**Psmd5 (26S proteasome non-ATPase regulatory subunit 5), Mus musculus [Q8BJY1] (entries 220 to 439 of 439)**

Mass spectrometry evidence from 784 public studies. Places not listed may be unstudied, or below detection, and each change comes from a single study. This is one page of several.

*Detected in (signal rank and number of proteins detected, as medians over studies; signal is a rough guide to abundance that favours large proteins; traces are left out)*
* liver | #1400 of 4800 (88 studies, middle half 1100 to 1600)
* forearm bone | #1600 of 6400 (1 study)
* rectus femoris muscle | #1100 of 2700 (1 study)
* hepatoma cells | #1900 of 8600 (1 study)
* peritoneal mast cells | #1400 of 4700 (1 study)
* hepatocellular carcinoma tumor | #680 of 1100 (1 study)
* lung endothelial cells | #620 of 900 (1 study)
* soleus muscle | #1400 of 4500 (6 studies, 910 to 1700)
* cancer-associated fibroblasts | #1500 of 5500 (1 study)
* aorta | #1300 of 4000 (4 studies, 880 to 2100)
* peritoneal exudate cells | #1400 of 4700 (1 study)
* forebrain | #1400 of 4700 (2 studies, 1000 to 1800)
* cerebral cortex | #1400 of 4800 (14 studies, middle half 1200 to 1700)
* MIN6 cells | #1600 of 5600 (2 studies, 1100 to 2000)
* brain | #1500 of 5100 (41 studies, middle half 1200 to 1800)
* alveolar macrophages | #1300 of 4000 (1 study)
* submandibular gland | #1300 of 3900 (1 study)
* mammary tumor cells | #1100 of 2800 (2 studies, 770 to 1400)
* intestinal organoids | #1400 of 4600 (3 studies, 1400 to 1600)
* cortex | #1400 of 4200 (3 studies, 1200 to 1700)
* glomerulus | #1500 of 5100 (4 studies, 890 to 2300)
* Th2 cells | #1800 of 7200 (2 studies, 1600 to 2000)
* fetal liver HSPCs | #1300 of 3800 (1 study)
* triceps brachii muscle | #950 of 2000 (1 study)
* back skin | #1300 of 3600 (1 study)
* colon | #1200 of 3300 (12 studies, middle half 1200 to 1300)
* femur | #1700 of 6200 (1 study)
* primary hepatocytes | #1500 of 4900 (2 studies, 990 to 2000)
* Y1 cells | #1300 of 3400 (1 study)
* cecum | #1400 of 4200 (1 study)
* pelvis | #1700 of 6100 (1 study)
* heart left ventricle | #1400 of 4200 (5 studies, 800 to 1900)
* dorsal root ganglion | #1900 of 7900 (3 studies, 1600 to 2000)
* synovial fluid cells | #1200 of 3100 (1 study)
* hippocampal CA pyramidal cell layer | #1300 of 3800 (1 study)
* colon epithelial cells | #1500 of 4700 (5 studies, 520 to 1500)
* cardiomyocytes | #1400 of 3900 (2 studies, 1200 to 1600)
* splenic CD4+ T cells | #900 of 1700 (1 study)
* cortical projection neurons | #830 of 1400 (1 study)
* tear fluid | #800 of 1300 (2 studies, 700 to 900)
* sublingual gland | #1400 of 3900 (1 study)
* osteoclasts | #1300 of 3400 (1 study)
* cone photoreceptors | #760 of 1100 (1 study)
* blood plasma | #750 of 1100 (3 studies, 290 to 1200)
* mesangial cells | #1400 of 3500 (1 study)
* medial forebrain bundle | #890 of 1500 (1 study)
* gastrocnemius muscle | #1400 of 3800 (4 studies, 1200 to 1600)
* blood basophils | #1400 of 3700 (1 study)
* cultured hippocampal neurons | #1600 of 4400 (1 study)
* muscle | #1400 of 3500 (2 studies, 1100 to 1700)
* right atrium | #1800 of 5500 (2 studies, 1100 to 2500)
* kidney tubules | #1900 of 6100 (2 studies, 1800 to 2000)
* ventral mesencephalon | #930 of 1500 (1 study)
* skin | #1300 of 2700 (3 studies, 1200 to 1700)
* induced regulatory T cells | #1500 of 3800 (1 study)
* E0771 cells | #1900 of 6000 (1 study)
* brown adipose tissue | #1700 of 4500 (10 studies, middle half 1400 to 2000)
* macrophages | #1800 of 5500 (2 studies, 1100 to 2600)
* bone marrow-derived dendritic cells | #1300 of 2900 (2 studies, 1300 to 1400)
* Paneth cells | #1700 of 4600 (1 study)
* colon epithelium (Mus musculus with Citrobacter rodentium) | #2000 of 6300 (1 study)
* spinal cord | #1500 of 3300 (5 studies, 870 to 1800)
* skeletal muscle | #1500 of 3500 (14 studies, middle half 1400 to 1700)
* calvaria | #1700 of 4600 (1 study)
* intestinal epithelial cells | #2200 of 7300 (1 study)
* hippocampal slice culture | #1100 of 1800 (1 study)
* kidney (Mus musculus with Mouse kidney parvovirus) | #1200 of 2100 (1 study)
* γδT17 cells | #2000 of 6100 (1 study)
* small intestine | #2000 of 6000 (2 studies, 1800 to 2200)
* tendon | #1600 of 3600 (1 study)
* mast cells | #2100 of 6600 (1 study)
* intestinal crypts | #1600 of 3800 (2 studies, 1300 to 1900)
* kidney cortex | #1100 of 1700 (1 study)
* cerebrospinal fluid | #1400 of 2800 (1 study)
* left ventricle | #1800 of 4800 (5 studies, 1000 to 2300)
* Paneth cells (Mus musculus with Salmonella enterica) | #1800 of 4600 (1 study)
* cecal submucosal edema | #1200 of 2100 (1 study)
* heart | #1700 of 4200 (26 studies, middle half 1400 to 2000)
* diaphragm | #2100 of 6100 (1 study)
* nucleus accumbens | #1200 of 1900 (3 studies, 1000 to 1300)
* left atrium | #2000 of 5300 (2 studies, 1200 to 2800)
* Hoxb8-derived macrophages | #2000 of 5100 (2 studies, 1400 to 2600)
* quadriceps muscle | #1800 of 4200 (2 studies, 1600 to 2000)
* bone marrow-derived dendritic cells (Mus musculus with Murine coronavirus) | #1400 of 2600 (1 study)
* cortical GFP-negative cells | #1700 of 3900 (2 studies, 1600 to 1900)
* KP-1 cells | #1700 of 3600 (1 study)
* frontal cortex | #2100 of 5400 (2 studies, 1300 to 2900)
* intestine | #2500 of 7600 (3 studies, 1600 to 3000)
* circle of Willis | #1800 of 4000 (1 study)
* ML-1 cells | #2500 of 7000 (1 study)
* heart infarct border zone | #1600 of 2900 (1 study)
* superior mesenteric artery | #1500 of 2400 (1 study)
* liver-recruited macrophages | #2100 of 4600 (1 study)
* tibialis anterior muscle | #1500 of 2400 (2 studies, 1300 to 1700)
* olfactory bulb | #1900 of 3600 (3 studies, 1700 to 2600)
* saliva | #1600 of 2700 (1 study)
* right ventricle | #2200 of 4900 (3 studies, 1400 to 2300)
* mixed forebrain culture | #1800 of 3300 (1 study)
* muscle-tendon junction | #1900 of 3400 (1 study)
* lineage-negative bone marrow cells | #2000 of 4000 (1 study)
* small intestine epithelium | #2200 of 4200 (2 studies, 1700 to 2700)
* hippocampal graft (Homo sapiens with Mus musculus) | #3400 of 7600 (1 study)
* mammary xenograft tumor (Homo sapiens with Mus musculus) | #4800 of 8100 (1 study)

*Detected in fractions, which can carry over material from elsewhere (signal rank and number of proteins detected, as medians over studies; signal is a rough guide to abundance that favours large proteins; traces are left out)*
* iKras PDAC cells, OOPS organic phase | #190 of 2800 (1 study)
* embryonic fibroblasts, cytoplasm | #300 of 2000 (1 study)
* bone marrow, cytoplasm | #590 of 7300 (1 study)
* small intestinal epithelial cells, cytosol | #540 of 4900 (1 study)
* astrocytes, culture medium | #490 of 3400 (1 study)
* C2C12 cells, cytoplasm | #710 of 6900 (1 study)
* pancreatic cancer cells, culture medium | #490 of 2800 (1 study)
* early differentiated embryonic stem cells, chromatin | #620 of 4200 (1 study)
* mesothelial cells, cytosol | #640 of 4200 (1 study)
* hippocampus, cytosol | #870 of 7800 (1 study)
* embryonic stem cells, cytosol | #570 of 3300 (1 study)
* liver, extracellular vesicles | #380 of 1400 (1 study)
* cortical neurons, membranes | #480 of 2100 (1 study)
* hepatic stellate cells, cytosol | #610 of 3100 (1 study)
* MC38 cells, culture medium | #460 of 1800 (1 study)
* cortical cultures, culture medium | #550 of 2500 (1 study)
* cerebral cortex, cytosol | #1000 of 8200 (1 study)
* MH-S cells, extracellular vesicles | #740 of 4300 (1 study)
* stem cells, chromatin | #740 of 4300 (1 study)
* cortical cultures, culture medium (Mus musculus with Human alphaherpesvirus 1) | #580 of 2600 (1 study)
* retina, membranes | #770 of 4200 (1 study)
* lung, nuclear extract | #1000 of 7400 (1 study)
* reprogrammed hepatocytes, culture medium | #500 of 1700 (1 study)
* embryonic stem cells, chromatin | #780 of 3900 (4 studies, 520 to 950)
* cancer-associated fibroblasts, culture medium | #740 of 3400 (1 study)
* liver, cytoplasm | #1100 of 6600 (1 study)
* gonadal white adipocytes, culture medium | #1100 of 6900 (1 study)
* liver, nuclear extract | #1100 of 6500 (1 study)
* epiblast stem cells, chromatin | #850 of 4000 (1 study)
* primary myoblasts, cytoplasm | #840 of 3800 (1 study)
* pancreas, soluble fraction | #880 of 4000 (1 study)
* embryonic stem cells, nucleus | #910 of 4200 (1 study)
* gastrocnemius muscle, soluble fraction | #930 of 4300 (1 study)
* tail tendon, soluble fraction | #730 of 2600 (1 study)
* 9091 pancreatic cancer cells, culture medium | #780 of 2700 (1 study)
* brain microvessels, microvascular fragments | #1500 of 9100 (1 study)
* embryonic fibroblasts, membranes | #960 of 3700 (1 study)
* cortical neuron neurites, neurites | #1100 of 4500 (1 study)
* E0771 LM2 cells, plasma membrane | #920 of 3300 (1 study)
* retina outer nuclear layer, outer nuclear layer | #900 of 3200 (1 study)
* hippocampus, synaptosomes | #1300 of 6600 (2 studies, 470 to 2200)
* retina photoreceptor segments, photoreceptor segments | #900 of 3000 (1 study)
* heart left ventricle, soluble fraction | #1200 of 5500 (1 study)
* bone marrow neutrophils, neutrophil extracellular traps | #1100 of 4600 (1 study)
* T-cell blasts, exosomes | #1000 of 3500 (1 study)
* cortical neuron soma, soma | #1300 of 5800 (1 study)
* C2C12 cells, nucleus | #1300 of 5800 (1 study)
* kidney, nuclear extract | #1500 of 7200 (1 study)
* brain, synaptoneurosomes | #1200 of 4300 (1 study)
* brain endothelial cells, extracellular vesicles | #1300 of 4900 (1 study)
* bone marrow, membranes | #2200 of 8500 (1 study)
* cerebral cortex, synaptosomes | #2200 of 8100 (1 study)
* striatum, synaptosomes | #2200 of 7800 (1 study)
* cerebral cortex, synaptoneurosomes | #2400 of 8600 (1 study)

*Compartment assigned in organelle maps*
* proteasome | E14TG2a cells
* cytoplasm | liver

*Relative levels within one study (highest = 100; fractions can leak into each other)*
* right atrium 100, left atrium 75, right ventricle 64, left ventricle 36
* spleen 100, thymus 96, lung 50, kidney 17
* 4-cell embryo 100, morula 89, 8-cell embryo 87, late 2-cell embryo 84, down to blastocyst 39
* BV-2 cells 100, cultured microglia 87, microglia 50
* bone marrow 100, spleen 93, gonadal adipose tissue 84, stomach 82, down to heart 41
* fractions of neural stem cells: cytosol 100, whole 55, nucleus 7
* fractions of 4T1 cells: large extracellular vesicles 100, 2800 g pellet 72, small extracellular vesicles 65, blebbisomes 61, down to motile vesicles 18

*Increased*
* blood plasma of C57BL/6 (Black) mice; 5 days after Trypanosoma brucei brucei infection vs before infection, in control Black mice: 4.1× (n=4)
* blood plasma of haptoglobin-knockout mice; 5 days after Trypanosoma brucei brucei infection vs before infection, in haptoglobin-knockout mice: 3× (n=4)
* mouse kidney medullary (KM) cells; ethanol vs untreated, in wild-type cells: 1.9× (n=3)
* cytoplasmic fraction of livers from 3-month-old C57BL/6 mice; hepatocyte-specific Atg7 knockout vs control: 2.5×
* cytoplasmic fraction of livers from 3-month-old C57BL/6 mice; hepatocyte Atg7 knockout with p62 S351A vs control: 1.8×
* quiescent primary lung fibroblasts from mice, grown to confluence in culture; 450 mOsm/l medium vs 350 mOsm/l control, both at 37 °C: 1.4× (n=2)
* mouse macrophages in culture; Neisseria OMVs (50 µg/mL, 24 h) vs PBS: 1.8× (n=3)
* oocytes isolated from mouse ovaries; postnatal day 15 vs day 10: 2.2× (n=6)
* primary hepatocytes isolated from liver of adult male C57BL/6NTac mice and 2D-cultured vs liver of adult male C57BL/6NTac mice; 24 h 2D culture of primary hepatocytes vs whole liver: 1.8× (n=8)
* serum-free conditioned medium of mouse RAW264.7 macrophage cells; DMXAA (4 h) vs DMSO: 1.6× (n=3)

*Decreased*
* primary B cells from mouse lymph nodes, activated in culture; LPS + IL-4 stimulation vs naive: 2.1× (n=3)
* CD19+ B cells sorted from lymph nodes of adult C57BL/6 mice; LPS and IL-4 (24 h) vs naive: 1.6× (n=3)
* B cells purified from lymph nodes of adult C57BL/6 mice; anti-CD40 (40 h) vs naive: 1.5× (n=3)
* B cells purified from lymph nodes of adult C57BL/6 mice; anti-CD40 + IL-4 (40 h) vs naive: 2.4× (n=3)
* B cells purified from lymph nodes of adult C57BL/6 mice; anti-IgM (40 h) vs naive: 1.7× (n=3)
* B cells purified from lymph nodes of adult C57BL/6 mice; anti-IgM + anti-CD40 (40 h) vs naive: 1.8× (n=3); this study has 2 more such comparisons
* blastocysts from C57BL/6J female x PWK/PhJ male mice, cultured in vitro from 8-cell embryos vs full-grown oocytes of C57BL/6J female mice; blastocyst vs full-grown oocyte: 3.5× (n=2)
* brown adipose tissue of mice; 12 weeks high-fat diet vs chow diet, in wild type: 1.5× (n=4)
* CD8+ T cells from wild-type mice; CD3/CD28 stimulation for 48 h vs not stimulated, Foxk1 knockout: 1.6× (n=4)
* EpCAM+ colonic epithelial cells sorted from distal colon of C57BL/6 mice; CRM12 C. rodentium-attached cells (6 dpi) vs uninfected: 1.5× (n=3)
* mouse embryonic fibroblasts and early iPSC colonies during reprogramming with Yamanaka factors; CYLD-deficient vs wild-type, day 4 of reprogramming: 2× (n=3)
* inguinal white adipose tissue of adult male C57BL/6J mice; high-fat diet-induced obesity vs chow-fed control: 1.7× (n=5)
* intestinal epithelial cells isolated from the colon of mice; wild-type Citrobacter rodentium infection vs uninfected: 1.4× (n=2)
* cytoplasmic fraction of livers from 3-month-old C57BL/6 mice; p62 T352A knock-in vs p62 wild type, both with hepatocyte Atg7 knockout: 2.2×
* mouse MH22a hepatoma cells; tirapazamine-resistant subline (kept in 5 µM tirapazamine) vs parental line: 1.5× (n=3)
* oocyte-like cells (mini-oocytes) induced in culture from mouse embryonic stem cells vs fully grown oocytes collected from ovaries of mice; 4F mini-oocytes (day 21) vs in vivo fully grown oocytes: 1.6× (n=3)
* oocyte-like cells (mini-oocytes) induced in culture from mouse embryonic stem cells vs fully grown oocytes collected from ovaries of mice; 8F mini-oocytes (day 21) vs in vivo fully grown oocytes: 1.8× (n=3)
* mouse NIH-3T3 fibroblasts; valinomycin with oleic acid vs valinomycin alone: 1.8× (n=3)
* flow-sorted splenic CD4+ T cells from Plasmodium chabaudi-infected mice at day 6 of infection; activated (CD11a-positive) vs control (CD11a-negative) CD4+ T cells, in P2rx7 knockout mice: 1.7× (n=3)

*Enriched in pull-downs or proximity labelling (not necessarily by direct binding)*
* Strep-Tactin pull-downs from short-term expanded primary CD4+ T cells of mice; CD5-OST pull-down vs wild-type control pull-down, not stimulated: 16× (n=3)
* Strep-Tactin pull-downs from short-term expanded primary CD4+ T cells of mice; CD5-OST pull-down vs wild-type control pull-down, anti-CD3 and anti-CD4 stimulation for 30 s: 18× (n=3)
* Strep-Tactin pull-downs from short-term expanded primary CD4+ T cells of mice; CD5-OST pull-down vs wild-type control pull-down, anti-CD3 and anti-CD4 stimulation for 120 s: 11× (n=3)
* Strep-Tactin pull-downs from short-term expanded primary CD4+ T cells of mice; CD5-OST pull-down vs wild-type control pull-down, anti-CD3 and anti-CD4 stimulation for 300 s: 11× (n=3)
* Strep-Tactin pull-downs from short-term expanded primary CD4+ T cells of mice; CD5-OST pull-down vs wild-type control pull-down, pervanadate for 300 s: 11× (n=3)
* streptavidin pull-downs of biotin-tetrazine clicked proteins from mouse DC2.4 dendritic cells; 10 µM sterculic acid vs vehicle, no LPS: 10× (n=3)
* streptavidin pull-downs of biotin-tetrazine clicked proteins from mouse DC2.4 dendritic cells; 10 µM sterculic acid vs vehicle, both after 100 ng/mL LPS for 24 h: 6.9× (n=3)
* immunoprecipitates from lysed sciatic dorsal root ganglia of adult mice; AMPK-alpha pull-down vs normal IgG pull-down, after sham injury: 7.1× (n=2)
* immunoprecipitates from lysed sciatic dorsal root ganglia of adult mice; AMPK-alpha pull-down vs normal IgG pull-down, after sciatic nerve axotomy: 14× (n=2)
* anti-TET1 ChIP-MS pull-downs from mouse embryonic stem cells grown in serum plus LIF; TET1 pull-down from wild-type cells vs Tet1 knockout cells: 2.1× (n=3)
* Cplx4 peptide affinity purifications from detergent extracts of adult mouse retina; wild-type Cplx4 peptide pull-down vs SNARE-binding-deficient mutant Cplx4 peptide pull-down: 2.6× (n=6, technical repeats)

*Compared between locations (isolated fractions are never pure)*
* extracellular vesicles from mouse 4T1 breast cancer cells; MoVes vs small EVs: 3× lower (n=3)
* extracellular vesicles from mouse 4T1 breast cancer cells; MoVes vs large EVs: 5.9× lower (n=3)
* Mus musculus; brain capillary fraction vs whole brain lysate: 2.4× lower (n=4)
* Mus musculus; GFP-positive interneurons vs GFP-negative cells, both from sham mice: 1.5× higher (n=6)
* fractions of E14 mouse embryonic stem cells; nuclear extract vs cytosolic fraction: 18× lower (n=2)
* Mus musculus nuclear extract; kidney vs liver, ZT4: 1.6× lower (n=3)
* heart tissue of mice; left atrium vs left ventricle: 2.1× higher (n=3)
* Mus musculus; lung vs kidney: 2.5× higher (n=3)
* mouse neural stem cells; nucleus vs whole cell input: 8.2× lower (n=4)
* mouse neural stem cells; nucleus vs cytosol: 15× lower (n=4)
* Mus musculus; epithelial cell-enriched fraction vs whole jejunum tissue: 1.9× lower (n=9)
* Mus musculus T-cell blasts; exosomes vs parental cell lysate: 3.6× lower (n=3)
* Mus musculus T-cell blasts; TIS vs parental cell lysate: 3× lower (n=3)

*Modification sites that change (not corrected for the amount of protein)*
* Y490 phosphotyrosine (Q8BJY1): mouse NMuMG mammary epithelial cells stably expressing the indicated construct; Fgfr2 lacking exon 18 vs full-length Fgfr2: 2.3× higher (n=3)